SAR1A, Small COPII coat GTPase SAR1A, Homo sapiens (entries 1 to 269 of 1078)

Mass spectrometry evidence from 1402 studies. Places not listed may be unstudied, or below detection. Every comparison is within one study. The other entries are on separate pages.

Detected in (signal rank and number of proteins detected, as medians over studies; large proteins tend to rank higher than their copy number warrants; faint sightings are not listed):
hepatic progenitor cells	#66 of 3400 (1 study)
cultured adipocytes	#130 of 6000 (1 study)
SCaBER cells	#160 of 5400 (1 study)
gingival fibroblasts (Homo sapiens with Human alphaherpesvirus 1)	#170 of 5200 (1 study)
EGI-1 cells	#220 of 5800 (1 study)
MDA-MB-415 cells	#190 of 4000 (1 study)
BJ fibroblasts	#150 of 2500 (1 study)
pancreatic cancer cells	#250 of 6300 (3 studies, 200 to 2600)
differentiated neural progenitor cells	#250 of 5900 (1 study)
hepatocyte-like cells	#190 of 3300 (1 study)
NCI-H660 cells	#330 of 9500 (1 study)
MFM223 and MDA-MB-231 cells	#320 of 6900 (1 study)
iPSC-derived neural stem cells (Homo sapiens with Dengue virus)	#150 of 1500 (1 study)
adipocytes	#240 of 3700 (2 studies, 180 to 300)
HCC1937 cells	#260 of 4100 (1 study)
teratoma	#250 of 3400 (1 study)
pheochromocytoma cells	#280 of 3600 (1 study)
bone marrow stromal stem cells	#280 of 3700 (1 study)
KM12SM cells	#380 of 6700 (1 study)
H441 cells	#410 of 7600 (3 studies, 370 to 1400)
KM12C cells	#380 of 6800 (1 study)
2-cell embryo	#370 of 6100 (1 study)
OV81.2 cells	#400 of 7200 (1 study)
germinal vesicle oocytes	#370 of 6000 (1 study)
HFF-1 cells (Homo sapiens with Human betaherpesvirus 5)	#340 of 5100 (1 study)
CD8+ CAR-T cells	#390 of 6400 (1 study)
iPSC-derived midbrain progenitor cells	#400 of 6700 (1 study)
LM3 cells	#360 of 5300 (1 study)
adipose-derived stem cells	#280 of 3100 (1 study)
iPSC-derived neural stem cells	#200 of 1500 (1 study)
OVCAR-8 cells	#420 of 6000 (3 studies, 360 to 2000)
OVCAR-3 cells	#460 of 7300 (3 studies, 290 to 1200)
Huh-7 Lunet cells	#280 of 2700 (1 study)
PC-3 cells	#420 of 5800 (10 studies, middle half 220 to 540)
subcutaneous adipose tissue	#300 of 3100 (4 studies, 150 to 500)
iPSC-derived neural stem cells (Homo sapiens with Zika virus)	#210 of 1500 (1 study)
blood platelets	#280 of 2600 (4 studies, 77 to 370)
temporal cortex	#410 of 5300 (1 study)
RD cells	#500 of 7700 (2 studies, 430 to 570)
RPE1 cells	#320 of 3000 (5 studies, 150 to 500)
A375R cells	#430 of 5600 (1 study)
skin organoid epidermis	#490 of 7100 (1 study)
BLM cells	#510 of 7700 (1 study)
platelets	#320 of 3100 (7 studies, 210 to 950)
OECM-1 cells	#480 of 6700 (1 study)
HFF-1 cells	#400 of 4700 (4 studies, 290 to 760)
HFF-1 cells (Homo sapiens with Monkeypox virus)	#330 of 3000 (1 study)
bone marrow mesenchymal progenitor cells	#360 of 3500 (1 study)
microglia	#520 of 7200 (1 study)
H4 cells	#440 of 5100 (1 study)
HMy2.C1R cells	#540 of 7700 (1 study)
intestinal epithelial cell monolayers	#460 of 5500 (1 study)
induced hepatocytes	#490 of 5900 (1 study)
SW1990 cells	#540 of 7000 (1 study)
umbilical vein endothelial cells	#470 of 5400 (5 studies, 390 to 1600)
rectal cancer	#410 of 4000 (1 study)
lymph node	#290 of 2000 (1 study)
patient-derived glioblastoma cells	#420 of 4100 (1 study)
QBI-293 cells	#550 of 7000 (1 study)
neural stem cells	#610 of 8400 (2 studies, 300 to 920)
iPSC-derived midbrain dopaminergic neurons	#550 of 6800 (2 studies, 360 to 730)
skeletal muscle myotubes	#390 of 3400 (2 studies, 380 to 410)
HFFF-TERT fibroblasts (Homo sapiens with human cytomegalovirus)	#510 of 5800 (1 study)
brain organoids (Homo sapiens with Oropouche virus)	#490 of 5200 (1 study)
adrenal gland	#540 of 6300 (3 studies, 460 to 700)
LM2 cells	#580 of 7400 (1 study)
SKOV3-IP1 cells	#540 of 6300 (1 study)
SEM cells	#620 of 8100 (1 study)
HMEC-1 cells	#400 of 3300 (1 study)
HD-MB03 cells	#460 of 4300 (2 studies, 380 to 530)
Ewing sarcoma xenograft tumors (Homo sapiens with Mus musculus)	#520 of 5600 (1 study)
PC-3 and PC-3M cells	#360 of 2600 (1 study)
anterior lens capsule	#520 of 5500 (1 study)
BE(2)-C cells	#520 of 5400 (2 studies, 480 to 560)
H1299 cells	#610 of 7300 (3 studies, 400 to 1900)
IMR-90 cells	#620 of 7500 (1 study)
NCI-H1650 cells	#420 of 3300 (1 study)
metastatic tumor	#330 of 2100 (1 study)
RCC4 cells	#580 of 6300 (1 study)
tumor pericytes	#550 of 5600 (1 study)
fibroblasts	#560 of 5700 (6 studies, 420 to 3400)
prostate cancer cells	#670 of 8400 (2 studies, 360 to 990)
monocyte-derived dendritic cells	#340 of 2100 (1 study)
Tig120 fibroblasts	#440 of 3500 (1 study)
brown adipocytes	#410 of 3100 (1 study)
LS1034 cells	#670 of 7900 (1 study)
JeKo-1 cells	#560 of 5500 (1 study)
Ewing sarcoma cells	#650 of 7300 (1 study)
ChiPS4 cells	#480 of 3900 (1 study)
MNT-1 cells	#590 of 5800 (2 studies, 220 to 960)
SK-MEL-147 cells	#700 of 8000 (1 study)
Huh1 cells	#600 of 5900 (2 studies, 380 to 820)
triple-negative breast cancer cells	#380 of 2300 (1 study)
lymphoma cell lines	#760 of 9100 (1 study)
LGG275 astrocytoma cells	#580 of 5300 (1 study)
H226 cells	#440 of 3100 (1 study)
placental villi (Homo sapiens with Zika virus)	#450 of 3200 (1 study)
HMC3 cells	#720 of 8200 (1 study)
OPM-2 cells	#720 of 8100 (1 study)
SW620 cells	#570 of 5000 (6 studies, 280 to 1400)
HPNE cells	#570 of 4900 (1 study)
SH-SY5Y cells	#690 of 7100 (15 studies, middle half 560 to 880)
HFE145 cells	#400 of 2400 (1 study)
hESC-derived organoids	#700 of 7200 (1 study)
AGS cells	#600 of 5300 (3 studies, 440 to 870)
bile duct	#560 of 4600 (1 study)
T-ALL cells	#570 of 4800 (2 studies, 330 to 820)
T2 cells	#570 of 4700 (1 study)
OVSAHO cells	#590 of 5000 (1 study)
WPMY-1 cells	#460 of 3100 (1 study)
MKN45 cells	#420 of 2400 (1 study)
JHOC-5 cells	#700 of 6900 (2 studies, 150 to 1200)
HFFF2 cells (Homo sapiens with Human betaherpesvirus 5)	#700 of 6800 (1 study)
myospheres	#420 of 2500 (1 study)
blood outgrowth endothelial cells	#780 of 8300 (1 study)
A673 cells	#660 of 5900 (2 studies, 550 to 770)
NIH:OVCAR-3 cells	#600 of 4900 (1 study)
skin fibroblasts	#550 of 4100 (6 studies, 510 to 3000)
Flp-In T-REx 293 cells	#780 of 8300 (1 study)
visceral adipose tissue	#410 of 2300 (3 studies, 400 to 950)
iPSC-derived cardiac cells	#720 of 6800 (1 study)
CaOV3 cells	#620 of 5000 (1 study)
colon cancer cells	#680 of 6100 (1 study)
iPSC-derived myoblasts	#660 of 5700 (1 study)
trophectoderm-like cells	#810 of 8600 (1 study)
MO3.13 cells	#390 of 2000 (3 studies, 63 to 680)
HepG2 cells	#680 of 5800 (21 studies, middle half 470 to 960)
BEAS-2B cells	#630 of 5100 (2 studies, 220 to 1100)
cytotrophoblast progenitor cells	#480 of 2900 (1 study)
bronchial epithelial cells (Homo sapiens with Severe acute respiratory syndrome-related coronavirus)	#660 of 5400 (1 study)
brain endothelial cells	#830 of 8500 (1 study)
liver endothelial cells	#820 of 8400 (1 study)
cardiac endothelial cells	#820 of 8400 (1 study)
DU145 cells	#710 of 6200 (2 studies, 690 to 740)
Huh7 xenograft tumor (Homo sapiens with Mus musculus)	#600 of 4400 (1 study)
articular chondrocytes	#770 of 7200 (1 study)
placental villi	#520 of 3200 (1 study)
bone marrow	#560 of 3800 (2 studies, 400 to 730)
stem cell-derived islets	#630 of 4700 (1 study)
Ramos cells	#610 of 4500 (5 studies, 280 to 2500)
MM6 cells	#710 of 5900 (1 study)
LUHMES cells	#630 of 4700 (2 studies, 530 to 730)
OV231 cells	#780 of 7200 (1 study)
internal thoracic artery endothelial cells	#510 of 3000 (1 study)
H1792 cells	#500 of 2900 (1 study)
iPSC-derived cardiomyocyte differentiation culture	#620 of 4400 (1 study)
thoracic aorta	#770 of 6800 (1 study)
143B cells	#630 of 4500 (1 study)
T47D cells	#580 of 3800 (7 studies, 300 to 3300)
liver metastasis	#800 of 7000 (1 study)
amnion	#440 of 2100 (1 study)
blood serum	#350 of 1300 (1 study)
MDA-MB-436 cells	#390 of 1600 (1 study)
monocyte-derived macrophages	#630 of 4300 (9 studies, middle half 550 to 680)
HEK293 cells	#710 of 5400 (49 studies, middle half 500 to 1200)
bone marrow mesenchymal stromal cells	#680 of 4800 (2 studies, 580 to 770)
786-O cells	#390 of 1600 (3 studies, 300 to 530)
bronchial epithelial cells (Homo sapiens with Severe acute respiratory syndrome coronavirus 2)	#710 of 5400 (1 study)
AC16 cells	#780 of 6500 (2 studies, 200 to 1400)
pancreatic stellate cells	#640 of 4200 (1 study)
dermal fibroblasts	#720 of 5300 (10 studies, middle half 550 to 1100)
C3A cells	#580 of 3400 (1 study)
kidney endothelial cells	#910 of 8500 (1 study)
N/TERT keratinocytes	#670 of 4700 (1 study)
Panc-1 cells	#720 of 5300 (9 studies, middle half 540 to 790)
HUVEC-CS cells	#760 of 5900 (1 study)
HEL cells	#730 of 5500 (1 study)
ES-2 cells	#680 of 4800 (1 study)
iPSC-derived endothelial cells	#810 of 6700 (1 study)
HCT-15 cells	#760 of 5900 (2 studies, 150 to 1400)
Panc 10.05 cells	#730 of 5500 (1 study)
tumor-associated macrophages	#680 of 4700 (2 studies, 240 to 1100)
menstrual blood-derived mesenchymal stem cells	#360 of 1300 (1 study)
GAMG cells	#830 of 7000 (2 studies, 490 to 1200)
pancreatic duct-like organoids	#720 of 5200 (2 studies, 690 to 750)
AML blasts	#760 of 5800 (2 studies, 560 to 970)
NCI-H1975 cells	#740 of 5500 (2 studies, 550 to 940)
RERF-LC-KJ cells	#580 of 3300 (1 study)
PEO1 cells	#810 of 6300 (1 study)
granulosa cells	#650 of 4000 (4 studies, 580 to 900)
MOLM-13 cells	#780 of 5800 (3 studies, 450 to 990)
macrophages	#620 of 3600 (2 studies, 590 to 640)
COR-L24 cells	#950 of 8500 (1 study)
LP-1 cells	#930 of 8100 (1 study)
RPMI-8226 cells	#810 of 6200 (2 studies, 330 to 1300)
neural progenitor cells	#830 of 6500 (4 studies, 630 to 1000)
SK-MEL-239 cells	#710 of 4700 (1 study)
SCC-25 cells	#590 of 3300 (1 study)
HT-1080 cells	#740 of 5000 (5 studies, 450 to 2000)
colorectal cancer organoids	#710 of 4600 (4 studies, 380 to 1500)
T24 cells	#690 of 4400 (4 studies, 330 to 1500)
NBL-S cells	#650 of 3900 (1 study)
cultured cancer cells	#960 of 8300 (1 study)
MM.1S cells	#790 of 5600 (8 studies, middle half 470 to 960)
lung endothelial cells	#980 of 8500 (1 study)
organotypic epidermis	#860 of 6700 (1 study)
aortic endothelial cells	#840 of 6100 (2 studies, 760 to 910)
ERα-CALUX cells	#730 of 4700 (1 study)
SW480 cells	#860 of 6500 (9 studies, middle half 540 to 1400)
lentoid bodies	#1000 of 8700 (1 study)
H4 neuroglioma cells	#630 of 3500 (1 study)
keratinocytes	#690 of 4100 (6 studies, 330 to 2000)
A549-ACE2 cells	#800 of 5400 (2 studies, 700 to 890)
WI-38 cells	#540 of 2500 (1 study)
circulating osteoprogenitor cells	#580 of 2900 (1 study)
patient-derived tumoroids	#890 of 6600 (1 study)
cholangiocytes	#940 of 7500 (1 study)
substantia nigra	#760 of 4800 (3 studies, 580 to 2300)
intestinal organoid monolayers (Homo sapiens with microbial community)	#870 of 6300 (1 study)
SQ20B cells	#620 of 3200 (1 study)
CD4+ CAR-T cells	#780 of 5100 (1 study)
MelJuSo cells	#780 of 5000 (2 studies, 270 to 1300)
astrocytes	#690 of 4000 (3 studies, 660 to 970)
BT40 cells	#750 of 4600 (1 study)
A549-ACE2 cells (Homo sapiens with Severe acute respiratory syndrome coronavirus 2)	#810 of 5400 (2 studies, 670 to 940)
CuFi-5 cells	#670 of 3700 (1 study)
foreskin fibroblasts	#600 of 3000 (3 studies, 460 to 1700)
KARPAS-45 cells	#640 of 3400 (1 study)
HEK293A cells	#730 of 4400 (1 study)
iPSC-derived dopaminergic neurons	#1000 of 8800 (1 study)
right ventricle myocardium	#570 of 2600 (1 study)
A1847 cells	#740 of 4400 (1 study)
LNCaP cells	#860 of 6000 (7 studies, 340 to 1800)
HUVEC	#880 of 6300 (6 studies, 660 to 1400)
endothelial cells	#730 of 4300 (1 study)
glioblastoma	#790 of 5000 (6 studies, 510 to 2500)
OE19 cells	#640 of 3200 (1 study)
breast	#730 of 4200 (4 studies, 390 to 1200)
KGN cells	#720 of 4100 (3 studies, 540 to 960)
NUGC-4 cells	#540 of 2300 (1 study)
U2OS cells	#790 of 5000 (19 studies, middle half 510 to 1600)
Calu-3 cells	#970 of 7400 (2 studies, 540 to 1400)
ovary	#680 of 3600 (2 studies, 580 to 770)
endothelial colony forming cells	#1000 of 8300 (1 study)
T-REx-293 cells	#950 of 7100 (2 studies, 860 to 1000)
NCI-H2030 cells	#850 of 5600 (2 studies, 690 to 1000)
iPSC-derived neurons	#940 of 6800 (6 studies, 780 to 2400)
urothelial tumor cells	#700 of 3700 (1 study)
ovarian tumor	#980 of 7300 (3 studies, 320 to 1100)
MCF-7 cells	#760 of 4400 (30 studies, middle half 540 to 1300)
MDA-MB-468 cells	#860 of 5600 (5 studies, 580 to 2700)
DKFZ-BT66 cells	#870 of 5700 (1 study)
A549-ACE2 cells (Homo sapiens with Severe acute respiratory syndrome-related coronavirus)	#860 of 5700 (1 study)
RKO cells	#830 of 5200 (9 studies, middle half 740 to 1100)
HSB-2 cells	#660 of 3300 (1 study)
ACHN cells	#670 of 3400 (1 study)
induced pluripotent stem cells	#960 of 7000 (20 studies, middle half 700 to 1300)
skin-derived mast cells	#740 of 4100 (1 study)
SK-BR-3 cells	#870 of 5600 (3 studies, 560 to 2500)
PEER cells	#680 of 3400 (1 study)
transplanted colon organoids	#800 of 4700 (1 study)
olfactory neuroepithelial cells	#630 of 2900 (1 study)
SiHa cells (Homo sapiens with Human papillomavirus type 16)	#730 of 3900 (1 study)
PL-21 cells	#890 of 5700 (1 study)
PeTa cells	#710 of 3700 (1 study)
MOLT-4 cells	#870 of 5600 (2 studies, 730 to 1000)
aortic valve	#720 of 3800 (1 study)
myotubes	#590 of 2500 (3 studies, 570 to 860)
A-498 cells	#860 of 5300 (2 studies, 720 to 1000)
A549 cells (Homo sapiens with Influenza B virus)	#860 of 5300 (1 study)
SKM-1 cells	#910 of 6000 (1 study)
synovial fibroblasts	#750 of 4100 (2 studies, 740 to 770)
K562 cells	#910 of 5900 (23 studies, middle half 620 to 1500)
HEK293T cells	#860 of 5300 (41 studies, middle half 600 to 1100)
cerebral organoids	#870 of 5400 (9 studies, middle half 550 to 1000)
anus	#600 of 2600 (1 study)
enteroids	#940 of 6300 (1 study)
myoblasts	#620 of 2700 (2 studies, 460 to 770)
proximal colon	#470 of 1600 (1 study)